**Rattus norvegicus Beta-2-glycoprotein 1 (Apoh)**

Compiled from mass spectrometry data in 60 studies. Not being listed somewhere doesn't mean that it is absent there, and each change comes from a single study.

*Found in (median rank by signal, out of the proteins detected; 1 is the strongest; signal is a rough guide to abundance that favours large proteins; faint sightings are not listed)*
  blood serum	#14 of 660 (2 studies, 9 to 20)
  blood plasma	#42 of 230 (3 studies, 35 to 61)
  blood	#120 of 1400 (1 study)
  tendon	#52 of 220 (1 study)
  cerebrospinal fluid	#99 of 730 (2 studies, 50 to 150)
  left atrium	#330 of 5600 (1 study)
  right atrium	#340 of 5700 (1 study)
  biotube graft	#230 of 1600 (1 study)
  skin	#170 of 780 (1 study)
  left ventricle	#600 of 5400 (1 study)
  neurointermediate lobe of pituitary	#710 of 7400 (2 studies, 650 to 770)
  heart left ventricle	#520 of 3300 (5 studies, 480 to 930)
  submandibular gland	#630 of 4700 (1 study)
  urine	#430 of 1900 (1 study)
  right ventricle	#570 of 3200 (2 studies, 510 to 640)
  heart	#650 of 3200 (8 studies, middle half 500 to 1200)
  colon	#500 of 1800 (1 study)
  periodontal ligament	#300 of 600 (1 study)
  glomerulus	#970 of 6200 (1 study)
  ovary	#610 of 2400 (1 study)
  cochlea	#560 of 2000 (1 study)
  bronchoalveolar lavage fluid	#430 of 1100 (1 study)
  lung	#1000 of 5100 (3 studies, 650 to 1100)
  liver	#840 of 3400 (11 studies, middle half 760 to 1100)
  kidney tubules	#1100 of 5900 (1 study)
  kidney	#960 of 4000 (6 studies, 720 to 3800)
  testis	#890 of 3000 (4 studies, 760 to 3100)
  heart primordium	#1500 of 7200 (1 study)
  liver microtissues	#590 of 880 (1 study)
  trigeminal ganglion	#1400 of 4800 (1 study)
  spleen	#1000 of 2600 (1 study)
  heart ventricle	#960 of 2100 (1 study)
  primitive heart tube	#1900 of 7100 (1 study)
  muscle	#920 of 1400 (1 study)
  skeletal muscle	#1200 of 2600 (2 studies, 790 to 1700)
  thymus	#1600 of 3800 (1 study)
  spinal cord	#2100 of 5100 (2 studies, 1300 to 3000)
  frontal cortex	#2500 of 6700 (1 study)
  brain	#1700 of 2800 (2 studies, 1600 to 1700)
  prostate	#2200 of 3900 (1 study)
  lateral septum	#2600 of 3800 (1 study)

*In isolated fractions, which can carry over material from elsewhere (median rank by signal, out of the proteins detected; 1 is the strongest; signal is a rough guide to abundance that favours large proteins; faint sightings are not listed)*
  blood plasma, depleted of abundant proteins	#34 of 270 (3 studies, 13 to 56)
  primary hepatocytes, culture medium	#61 of 720 (1 study)
  right ventricle, mitochondria	#470 of 2500 (1 study)
  liver, microsomes	#880 of 5400 (1 study)
  frontal cortex, synaptosomes	#2000 of 6700 (1 study)

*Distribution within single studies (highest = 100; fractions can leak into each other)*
  heart 100, liver 53, lung 43, kidney 41, down to spleen 19
  lung 100, skeletal muscle 51, kidney 37, testis 24

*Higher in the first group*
  4 h after 13.5 min ischemia-reperfusion vs early time point, without preconditioning — left ventricular myocardium of adult male Sprague-Dawley rats — 2.6× (n=8)
  3 h after oleic acid vs before treatment — lung tissue of rats — 4.2× (n=3)
  6 h after oleic acid vs before treatment — lung tissue of rats — 3.1× (n=3)
  24 h after oleic acid vs before treatment — lung tissue of rats — 1.6× (n=3)
  cryoapplication spinal cord injury site vs intact (15 h) — spinal cord of adult Sprague-Dawley rats — 16× (n=2)

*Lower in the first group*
  Walker 256 tumour-bearing vs healthy control, both sedentary — blood serum of adult rats — 1.8× (n=5)
  trained Walker 256 tumour-bearing vs healthy sedentary control — blood serum of adult rats — 1.9× (n=5)
  ischemic preconditioning vs no preconditioning, 4 h after reperfusion from 13.5 min ischemia — left ventricular myocardium of adult male Sprague-Dawley rats — 2× (n=8)

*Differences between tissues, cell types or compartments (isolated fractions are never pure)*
  brain vs liver — Rattus norvegicus — 4.5× lower (n=3)
  defect callus with scaffold vs contralateral bone, diabetic rats, 21 days — femoral bone tissue of rats — 1.5× higher (n=4)
  left atrium vs left ventricle — heart tissue of rats — 1.9× higher (n=3)
  lung vs kidney — Rattus norvegicus — 2.1× higher (n=4)
  skeletal muscle vs liver, both fresh frozen — Rattus norvegicus — 2.4× lower (n=4)
  skeletal muscle vs heart — Rattus norvegicus — 2.7× lower (n=8, technical repeats)